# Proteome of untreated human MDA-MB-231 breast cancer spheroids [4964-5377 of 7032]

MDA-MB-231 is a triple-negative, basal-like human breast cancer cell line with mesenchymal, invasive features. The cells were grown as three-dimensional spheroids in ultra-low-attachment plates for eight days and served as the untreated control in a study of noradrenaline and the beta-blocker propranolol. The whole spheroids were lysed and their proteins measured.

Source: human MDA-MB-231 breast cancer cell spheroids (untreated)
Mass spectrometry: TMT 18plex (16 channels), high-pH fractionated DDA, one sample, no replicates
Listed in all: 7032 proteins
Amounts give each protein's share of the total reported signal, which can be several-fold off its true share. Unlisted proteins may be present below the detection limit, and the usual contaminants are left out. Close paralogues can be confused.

gene name,description,amount (ppm)
DAD1,Dolichyl-diphosphooligosaccharide--protein glycosyltransferase subunit DAD1,12
CENPC,Centromere protein C,12
PTBP3,Polypyrimidine tract-binding protein 3,12
RBKS,Ribokinase,12
DDX55,ATP-dependent RNA helicase DDX55,12
MRPL32,Large ribosomal subunit protein bL32m,12
RAF1,RAF proto-oncogene serine/threonine-protein kinase,12
TAF4,Transcription initiation factor TFIID subunit 4,12
ATP5F1D,"ATP synthase F(1) complex subunit delta, mitochondrial",12
WDR4,tRNA (guanine-N(7)-)-methyltransferase non-catalytic subunit WDR4,12
ANAPC10,Anaphase-promoting complex subunit 10,12
NEDD9,Enhancer of filamentation 1,12
BBX,HMG box transcription factor BBX,12
NRF1,Nuclear respiratory factor 1,12
SUMF1,Formylglycine-generating enzyme,12
TIMM29,Mitochondrial import inner membrane translocase subunit Tim29,12
SNAP91,Clathrin coat assembly protein AP180,12
ENSEMBL:ENSBTAP00000038329,(Bos taurus) 9 kDa protein,12
ACOT11,Acyl-coenzyme A thioesterase 11,12
TRABD,TraB domain-containing protein,12
COIL,Coilin,12
SOS1,Son of sevenless homolog 1,12
ABRAXAS2,BRISC complex subunit Abraxas 2,12
HMGN3,High mobility group nucleosome-binding domain-containing protein 3,12
ALG11,"GDP-Man:Man(3)GlcNAc(2)-PP-Dol alpha-1,2-mannosyltransferase",12
GPN1,GPN-loop GTPase 1,12
DERL2,Derlin-2,12
TMBIM6,Bax inhibitor 1,12
GREB1,Protein GREB1,12
STX18,Syntaxin-18,12
BRI3BP,BRI3-binding protein,12
FBXO21,F-box only protein 21,12
B4GALT4,"Beta-1,4-galactosyltransferase 4",12
FZD6,Frizzled-6,12
RAB3D,Ras-related protein Rab-3D,12
RBM45,RNA-binding protein 45,12
PTRH1,Peptidyl-tRNA hydrolase,12
TTI2,TELO2-interacting protein 2,12
RHBDD2,Rhomboid domain-containing protein 2,12
CDC34,Ubiquitin-conjugating enzyme E2 R1,12
NEBL,Nebulette,12
VIPR1,Vasoactive intestinal polypeptide receptor 1,12
TOPBP1,DNA topoisomerase 2-binding protein 1,12
ST14,Suppressor of tumorigenicity 14 protein,12
SSBP3,Single-stranded DNA-binding protein 3,12
FHIP1B,FHF complex subunit HOOK-interacting protein 1B,12
ACTR6,Actin-related protein 6,12
HMCES,Abasic site processing protein HMCES,12
FPGS,"Folylpolyglutamate synthase, mitochondrial",12
AFG2B,ATPase family gene 2 protein homolog B,12
MATN2,Matrilin-2,12
FAM118B,Protein FAM118B,12
ZNF384,Zinc finger protein 384,12
MTO1,"5-taurinomethyluridine-[tRNA] synthase subunit MTO1, mitochondrial",12
UBQLN2,Ubiquilin-2,12
OSBPL11,Oxysterol-binding protein-related protein 11,12
ZGPAT,Zinc finger CCCH-type with G patch domain-containing protein,12
ZBTB1,Zinc finger and BTB domain-containing protein 1,12
TRMT61A,tRNA (adenine(58)-N(1))-methyltransferase catalytic subunit TRMT61A,12
FER,Tyrosine-protein kinase Fer,12
NCDN,Neurochondrin,12
INTS12,Integrator complex subunit 12,12
BTRC,F-box/WD repeat-containing protein 1A,12
TAF1,Transcription initiation factor TFIID subunit 1,12
RNF25,E3 ubiquitin-protein ligase RNF25,12
PTBP2,Polypyrimidine tract-binding protein 2,11
C5orf24,UPF0461 protein C5orf24,11
WRAP53,Telomerase Cajal body protein 1,11
RUBCN,Run domain Beclin-1-interacting and cysteine-rich domain-containing protein,11
FASTKD2,"FAST kinase domain-containing protein 2, mitochondrial",11
ULBP2,UL16-binding protein 2,11
VWA8,von Willebrand factor A domain-containing protein 8,11
NLRX1,NLR family member X1,11
GLDC,"Glycine dehydrogenase (decarboxylating), mitochondrial",11
PANK3,Pantothenate kinase 3,11
ACTR8,Actin-related protein 8,11
ADPGK,ADP-dependent glucokinase,11
DNAJC25,DnaJ homolog subfamily C member 25,11
ATP13A3,Polyamine-transporting ATPase 13A3,11
MLST8,Target of rapamycin complex subunit LST8,11
PLCD3,"1-phosphatidylinositol 4,5-bisphosphate phosphodiesterase delta-3",11
SLC25A32,Solute carrier family 25 member 32,11
PLCH1,"1-phosphatidylinositol 4,5-bisphosphate phosphodiesterase eta-1",11
MEA1,Male-enhanced antigen 1,11
CCDC168,Leucine-rich repeat transmembrane protein CCDC168,11
BTN3A2,Butyrophilin subfamily 3 member A2,11
TXNIP,Thioredoxin-interacting protein,11
OGFOD2,2-oxoglutarate and iron-dependent oxygenase domain-containing protein 2,11
NTAQ1,Protein N-terminal glutamine amidohydrolase,11
NR2C2,Nuclear receptor subfamily 2 group C member 2,11
POLE,DNA polymerase epsilon catalytic subunit A,11
PLSCR1,Phospholipid scramblase 1,11
SUDS3,Sin3 histone deacetylase corepressor complex component SDS3,11
RBM33,RNA-binding protein 33,11
GMPR,GMP reductase 1,11
PHF8,Histone lysine demethylase PHF8,11
FBLN1,(Bos taurus) similar to fibulin-1 C isoform 1,11
PROCR,Endothelial protein C receptor,11
FKBPL,FK506-binding protein-like,11
TAF9B,Transcription initiation factor TFIID subunit 9B,11
GAS2L1,GAS2-like protein 1,11
SPAST,Spastin,11
DHRS11,Dehydrogenase/reductase SDR family member 11,11
KANSL1,KAT8 regulatory NSL complex subunit 1,11
RXRA,Retinoic acid receptor RXR-alpha,11
BCL7B,B-cell CLL/lymphoma 7 protein family member B,11
BRF1,Transcription factor IIIB 90 kDa subunit,11
WDR59,GATOR2 complex protein WDR59,11
ANKH,Mineralization regulator ANKH,11
WDR73,Integrator complex assembly factor WDR73,11
PHF10,PHD finger protein 10,11
FMNL3,Formin-like protein 3,11
TTI1,TELO2-interacting protein 1 homolog,11
HFE,Hereditary hemochromatosis protein,11
TAF6L,TAF6-like RNA polymerase II p300/CBP-associated factor-associated factor 65 kDa subunit 6L,11
IP6K1,Inositol hexakisphosphate kinase 1,11
KLHDC4,Kelch domain-containing protein 4,11
AKT1S1,Proline-rich AKT1 substrate 1,11
ATXN1,Ataxin-1,11
NAA40,N-alpha-acetyltransferase 40,11
DMAC2,Distal membrane-arm assembly complex protein 2,11
RBM7,RNA-binding protein 7,11
AKAP10,"A-kinase anchor protein 10, mitochondrial",11
MAP3K7,Mitogen-activated protein kinase kinase kinase 7,11
ZHX2,Zinc fingers and homeoboxes protein 2,11
SLC25A51,Mitochondrial nicotinamide adenine dinucleotide transporter SLC25A51,11
TMX4,Thioredoxin-related transmembrane protein 4,11
MYO19,Unconventional myosin-XIX,11
HOOK2,Protein Hook homolog 2,11
TTC7A,Tetratricopeptide repeat protein 7A,11
TRAPPC12,Trafficking protein particle complex subunit 12,11
CYP2S1,Cytochrome P450 2S1,11
TNK1,Non-receptor tyrosine-protein kinase TNK1,11
CDK4,Cyclin-dependent kinase 4,11
RIPK2,Receptor-interacting serine/threonine-protein kinase 2,11
DOCK6,Dedicator of cytokinesis protein 6,11
ZNF592,Zinc finger protein 592,11
SLC25A30,Kidney mitochondrial carrier protein 1,11
ELK1,ETS domain-containing protein Elk-1,11
EZH2,Histone-lysine N-methyltransferase EZH2,11
ROBO1,Roundabout homolog 1,11
SCLT1,Sodium channel and clathrin linker 1,11
ARSD,Arylsulfatase D,11
TMT1B,Thiol S-methyltransferase TMT1B,11
SPPL2B,Signal peptide peptidase-like 2B,11
HSP90AB4P,Putative heat shock protein HSP 90-beta 4,11
AMZ2,Archaemetzincin-2,11
USP30,Ubiquitin carboxyl-terminal hydrolase 30,11
PPP2R1B,Serine/threonine-protein phosphatase 2A 65 kDa regulatory subunit A beta isoform,11
SMG9,Nonsense-mediated mRNA decay factor SMG9,11
DNAJA4,DnaJ homolog subfamily A member 4,11
SLC1A4,Neutral amino acid transporter A,11
PANK1,Pantothenate kinase 1,11
CEP85,Centrosomal protein of 85 kDa,11
GRB10,Growth factor receptor-bound protein 10,11
MTHFS,5-formyltetrahydrofolate cyclo-ligase,11
TNFRSF1A,Tumor necrosis factor receptor superfamily member 1A,11
HEXIM2,Protein HEXIM2,11
MCRS1,Microspherule protein 1,11
FAM3A,Protein FAM3A,11
HIRIP3,HIRA-interacting protein 3,11
PRUNE1,Exopolyphosphatase PRUNE1,11
C1GALT1,Glycoprotein-N-acetylgalactosamine 3-beta-galactosyltransferase 1,11
KIF7,Kinesin-like protein KIF7,11
CDCA8,Borealin,11
LRCH4,Leucine-rich repeat and calponin homology domain-containing protein 4,11
WDR47,WD repeat-containing protein 47,11
TRIM24,Transcription intermediary factor 1-alpha,11
UBB,Polyubiquitin-B,11
YIPF4,Protein YIPF4,11
ZNF346,Zinc finger protein 346,11
DOCK4,Dedicator of cytokinesis protein 4,11
NDUFC1,"NADH dehydrogenase [ubiquinone] 1 subunit C1, mitochondrial",11
NKTR,NK-tumor recognition protein,11
PICK1,PRKCA-binding protein,11
MON1B,Vacuolar fusion protein MON1 homolog B,11
UQCC4,Ubiquinol-cytochrome c reductase complex assembly factor 4,11
USF1,Upstream stimulatory factor 1,11
LZTS2,Leucine zipper putative tumor suppressor 2,11
PPP1R37,Protein phosphatase 1 regulatory subunit 37,11
CUSTOS,Protein CUSTOS,11
ITPR1,"Inositol 1,4,5-trisphosphate-gated calcium channel ITPR1",11
FBXW2,F-box/WD repeat-containing protein 2,11
PIEZO1,Piezo-type mechanosensitive ion channel component 1,11
CCNYL1,Cyclin-Y-like protein 1,11
CPNE8,Copine-8,11
RELB,Transcription factor RelB,11
CCDC59,Thyroid transcription factor 1-associated protein 26,11
PKD2,Polycystin-2,11
TSPAN6,Tetraspanin-6,10
GALNT6,Polypeptide N-acetylgalactosaminyltransferase 6,10
SUZ12,Polycomb protein SUZ12,10
RMND1,Required for meiotic nuclear division protein 1 homolog,10
FBXO6,F-box only protein 6,10
PRKD2,Serine/threonine-protein kinase D2,10
AKAP1,"A-kinase anchor protein 1, mitochondrial",10
MTRR,Methionine synthase reductase,10
MIEF1,Mitochondrial dynamics protein MIEF1,10
PPP1R16A,Protein phosphatase 1 regulatory subunit 16A,10
LSM12,Protein LSM12,10
TIMM22,Mitochondrial import inner membrane translocase subunit Tim22,10
EPHA4,Ephrin type-A receptor 4,10
MITD1,MIT domain-containing protein 1,10
HDAC4,Histone deacetylase 4,10
CCDC102A,Coiled-coil domain-containing protein 102A,10
RNASEL,2-5A-dependent ribonuclease,10
PLEKHM2,Pleckstrin homology domain-containing family M member 2,10
NEURL4,Neuralized-like protein 4,10
NCKIPSD,NCK-interacting protein with SH3 domain,10
CCDC186,Coiled-coil domain-containing protein 186,10
IFT25,Intraflagellar transport protein 25 homolog,10
RIC8B,Chaperone Ric-8B,10
RAB38,Ras-related protein Rab-38,10
ECHDC1,Ethylmalonyl-CoA decarboxylase,10
SFXN4,Sideroflexin-4,10
PTRHD1,Putative peptidyl-tRNA hydrolase PTRHD1,10
POMT1,Protein O-mannosyl-transferase 1,10
AJUBA,LIM domain-containing protein ajuba,10
ARHGEF11,Rho guanine nucleotide exchange factor 11,10
GTPBP3,"5-taurinomethyluridine-[tRNA] synthase subunit GTPB3, mitochondrial",10
PSD3,PH and SEC7 domain-containing protein 3,10
PAFAH2,"Platelet-activating factor acetylhydrolase 2, cytoplasmic",10
DDX59,Probable ATP-dependent RNA helicase DDX59,10
ANTXR1,Anthrax toxin receptor 1,10
MAN2A2,Alpha-mannosidase 2x,10
HRAS,GTPase HRas,10
IFT140,Intraflagellar transport protein 140 homolog,10
GPC6,Glypican-6,10
DDHD2,Triacylglycerol hydrolase DDHD2,10
SPTY2D1,Protein SPT2 homolog,10
MRS2,"Magnesium transporter MRS2 homolog, mitochondrial",10
SDR39U1,Epimerase family protein SDR39U1,10
CWC25,Pre-mRNA-splicing factor CWC25 homolog,10
PEX6,Peroxisomal ATPase PEX6,10
LAMC2,Laminin subunit gamma-2,10
CLNS1A,Methylosome subunit pICln,10
AFTPH,Aftiphilin,10
PRPF38A,Pre-mRNA-splicing factor 38A,10
PAGR1,PAXIP1-associated glutamate-rich protein 1,10
TUFT1,Tuftelin,10
ARHGEF16,Rho guanine nucleotide exchange factor 16,10
KLHL20,Kelch-like protein 20,10
ARHGEF10L,Rho guanine nucleotide exchange factor 10-like protein,10
EPHB2,Ephrin type-B receptor 2,10
SLC35A2,UDP-galactose translocator,10
DDX51,ATP-dependent RNA helicase DDX51,10
DUS2,tRNA-dihydrouridine(20) synthase [NAD(P)+]-like,10
RBSN,Rabenosyn-5,10
MAGED1,Melanoma-associated antigen D1,10
WDTC1,WD and tetratricopeptide repeats protein 1,10
BRD9,Bromodomain-containing protein 9,10
ANXA8L1,Annexin A8-like protein 1,10
SEC14L1,SEC14-like protein 1,10
SAR1B,Small COPII coat GTPase SAR1B,10
FAM210B,"Protein FAM210B, mitochondrial",10
UBAP1,Ubiquitin-associated protein 1,10
TOMM22,Mitochondrial import receptor subunit TOM22 homolog,10
TNFRSF21,Tumor necrosis factor receptor superfamily member 21,9.9
JADE2,E3 ubiquitin-protein ligase Jade-2,9.9
CFAP298,Cilia- and flagella-associated protein 298,9.9
MFSD1,Lysosomal dipeptide transporter MFSD1,9.9
APTX,Aprataxin,9.9
TAPT1,Transmembrane anterior posterior transformation protein 1 homolog,9.9
PTER,N-acetyltaurine hydrolase,9.9
NEK5,Serine/threonine-protein kinase Nek5,9.9
BORCS6,BLOC-1-related complex subunit 6,9.9
PVR,Poliovirus receptor,9.9
NHLRC3,NHL repeat-containing protein 3,9.9
PNPLA2,Patatin-like phospholipase domain-containing protein 2,9.9
RPUSD4,"Pseudouridylate synthase RPUSD4, mitochondrial",9.8
NPEPL1,Probable aminopeptidase NPEPL1,9.8
RAB33B,Ras-related protein Rab-33B,9.8
POLR2F,"DNA-directed RNA polymerases I, II, and III subunit RPABC2",9.8
ANKRD40,Ankyrin repeat domain-containing protein 40,9.8
MTNAP1,Mitochondrial nucleoid-associated protein 1,9.8
RAD17,Cell cycle checkpoint protein RAD17,9.8
AKAP5,A-kinase anchor protein 5,9.8
FAM169A,Soluble lamin-associated protein of 75 kDa,9.8
XPNPEP3,Xaa-Pro aminopeptidase 3,9.8
NDUFV3,"NADH dehydrogenase [ubiquinone] flavoprotein 3, mitochondrial",9.8
MRPS18B,Small ribosomal subunit protein mS40,9.8
HSD3B7,3 beta-hydroxysteroid dehydrogenase type 7,9.8
NARS2,Asparaginyl-tRNA synthetase,9.7
MACROD1,ADP-ribose glycohydrolase MACROD1,9.7
AMOTL2,Angiomotin-like protein 2,9.7
USP36,Ubiquitin carboxyl-terminal hydrolase 36,9.7
DYRK1B,Dual specificity tyrosine-phosphorylation-regulated kinase 1B,9.7
CCNL2,Cyclin-L2,9.7
URGCP,Up-regulator of cell proliferation,9.7
SEPHS2,"Selenide, water dikinase 2",9.7
P4HTM,Transmembrane prolyl 4-hydroxylase,9.7
NOA1,Nitric oxide-associated protein 1,9.7
KIF21A,Kinesin-like protein KIF21A,9.7
PLEKHO2,Pleckstrin homology domain-containing family O member 2,9.7
UBE2F,NEDD8-conjugating enzyme UBE2F,9.7
CRACR2A,EF-hand calcium-binding domain-containing protein 4B,9.6
QTRT2,Queuine tRNA-ribosyltransferase accessory subunit 2,9.6
LYRM2,LYR motif-containing protein 2,9.6
RXRB,Retinoic acid receptor RXR-beta,9.6
LRIF1,Ligand-dependent nuclear receptor-interacting factor 1,9.6
SRP19,Signal recognition particle 19 kDa protein,9.6
CARNMT1,Carnosine N-methyltransferase,9.6
TBCK,TBC domain-containing protein kinase-like protein,9.6
MANBAL,Protein MANBAL,9.6
URB1,Nucleolar pre-ribosomal-associated protein 1,9.6
OSBPL5,Oxysterol-binding protein-related protein 5,9.6
NF2,Merlin,9.6
SIRT5,"NAD-dependent protein deacylase sirtuin-5, mitochondrial",9.5
GNAI1,Guanine nucleotide-binding protein G(i) subunit alpha-1,9.5
PEX13,Peroxisomal membrane protein PEX13,9.5
GALNT10,Polypeptide N-acetylgalactosaminyltransferase 10,9.5
OBSL1,Obscurin-like protein 1,9.5
E4F1,Transcription factor E4F1,9.5
MSL1,Male-specific lethal 1 homolog,9.5
POLR3B,DNA-directed RNA polymerase III subunit RPC2,9.5
SERPINB8,Serpin B8,9.5
MT-ATP6,ATP synthase F(0) complex subunit a,9.5
PHRF1,PHD and RING finger domain-containing protein 1,9.5
ARB2A,Cotranscriptional regulator ARB2A,9.5
SRFBP1,Serum response factor-binding protein 1,9.4
MYLK,"Myosin light chain kinase, smooth muscle",9.4
AGAP1,"Arf-GAP with GTPase, ANK repeat and PH domain-containing protein 1",9.4
PEX5,Peroxisomal targeting signal 1 receptor,9.4
SNUPN,Snurportin-1,9.4
SAMD1,Sterile alpha motif domain-containing protein 1,9.4
CSPG4,Chondroitin sulfate proteoglycan 4,9.4
ATG13,Autophagy-related protein 13,9.4
SENP1,Sentrin-specific protease 1,9.4
TAGLN,Transgelin,9.4
NOL3,Nucleolar protein 3,9.4
NF1,Neurofibromin,9.4
AP5Z1,AP-5 complex subunit zeta-1,9.4
ZHX1,Zinc fingers and homeoboxes protein 1,9.3
RARS2,"Probable arginine--tRNA ligase, mitochondrial",9.3
SPIRE1,Protein spire homolog 1,9.3
ATF2,Cyclic AMP-dependent transcription factor ATF-2,9.3
PCDHB8,Protocadherin beta-8,9.3
RPP40,Ribonuclease P protein subunit p40,9.3
FPGT,Fucose-1-phosphate guanylyltransferase,9.3
MED11,Mediator of RNA polymerase II transcription subunit 11,9.3
TIMELESS,Protein timeless homolog,9.3
BAG4,BAG family molecular chaperone regulator 4,9.3
SELENOT,Thioredoxin reductase-like selenoprotein T,9.3
MARCHF5,E3 ubiquitin-protein ligase MARCHF5,9.3
RPS6KC1,Ribosomal protein S6 kinase delta-1,9.2
UBE2C,Ubiquitin-conjugating enzyme E2 C,9.2
DHDDS,Dehydrodolichyl diphosphate synthase complex subunit DHDDS,9.2
CEP350,Centrosome-associated protein 350,9.2
OAS1,2'-5'-oligoadenylate synthase 1,9.2
DTNA,Dystrobrevin alpha,9.2
ANKIB1,Ankyrin repeat and IBR domain-containing protein 1,9.2
CWF19L2,CWF19-like protein 2,9.2
ACAD10,Acyl-CoA dehydrogenase family member 10,9.2
PPFIA3,Liprin-alpha-3,9.2
VKORC1,Vitamin K epoxide reductase complex subunit 1,9.2
XXYLT1,Xyloside xylosyltransferase 1,9.1
RALGAPA2,Ral GTPase-activating protein subunit alpha-2,9.1
REEP6,Receptor expression-enhancing protein 6,9.1
LRRC14,Leucine-rich repeat-containing protein 14,9.1
SMTN,Smoothelin,9.1
STXBP5,Syntaxin-binding protein 5,9.1
TRIM27,Zinc finger protein RFP,9.1
CLK4,Dual specificity protein kinase CLK4,9.1
USP54,Ubiquitin carboxyl-terminal hydrolase 54,9.1
PCYOX1L,Prenylcysteine oxidase 1-like,9.1
FKBP14,Peptidyl-prolyl cis-trans isomerase FKBP14,9.1
WDSUB1,"WD repeat, SAM and U-box domain-containing protein 1",9.1
DNAAF10,Dynein axonemal assembly factor 10,9.1
TPCN1,Two pore channel protein 1,9.1
ITFG2,KICSTOR complex protein ITFG2,9
TUT1,Speckle targeted PIP5K1A-regulated poly(A) polymerase,9
SRD5A3,Polyprenal reductase,9
INTS11,Integrator complex subunit 11,9
OSTM1,Osteopetrosis-associated transmembrane protein 1,9
UTP23,rRNA-processing protein UTP23 homolog,9
LIG4,DNA ligase 4,9
INTS2,Integrator complex subunit 2,9
PPP1R12B,Protein phosphatase 1 regulatory subunit 12B,9
MTMR2,"Phosphatidylinositol-3,5-bisphosphate 3-phosphatase MTMR2",9
METTL17,"Ribosome assembly protein METTL17, mitochondrial",9
NFX1,Transcriptional repressor NF-X1,9
ITSN2,Intersectin-2,9
EIPR1,EARP and GARP complex-interacting protein 1,8.9
TXNRD2,"Thioredoxin reductase 2, mitochondrial",8.9
BRCC3,Lys-63-specific deubiquitinase BRCC36,8.9
MED4,Mediator of RNA polymerase II transcription subunit 4,8.9
ENGASE,Cytosolic endo-beta-N-acetylglucosaminidase,8.9
B3GALT6,"Beta-1,3-galactosyltransferase 6",8.9
COX7A2,"Cytochrome c oxidase subunit 7A2, mitochondrial",8.9
MED13L,Mediator of RNA polymerase II transcription subunit 13-like,8.9
PCTP,Phosphatidylcholine transfer protein,8.9
INTS5,Integrator complex subunit 5,8.9
KRAS,GTPase KRas,8.8
ABLIM3,Actin-binding LIM protein 3,8.8
KYAT1,Kynurenine--oxoglutarate transaminase 1,8.8
TRAF3IP1,TRAF3-interacting protein 1,8.8
TMEM167A,Protein kish-A,8.8
TLE1,Transducin-like enhancer protein 1,8.8
CDC37L1,Hsp90 co-chaperone Cdc37-like 1,8.8
LYST,Lysosomal-trafficking regulator,8.8
RHPN2,Rhophilin-2,8.8
VMA22,Vacuolar ATPase assembly protein VMA22,8.8
RHOF,Rho-related GTP-binding protein RhoF,8.8
ITPRIP,"Inositol 1,4,5-trisphosphate receptor-interacting protein",8.8
ABL1,Tyrosine-protein kinase ABL1,8.8
GABPB1,GA-binding protein subunit beta-1,8.8
MOCS3,Adenylyltransferase and sulfurtransferase MOCS3,8.8
NCOA3,Nuclear receptor coactivator 3,8.8
FBXO45,F-box/SPRY domain-containing protein 1,8.7
EMC6,ER membrane protein complex subunit 6,8.7
TAF6,Transcription initiation factor TFIID subunit 6,8.7
DOCK10,Dedicator of cytokinesis protein 10,8.7
SGMS2,Phosphatidylcholine:ceramide cholinephosphotransferase 2,8.7
UHRF2,E3 ubiquitin-protein ligase UHRF2,8.7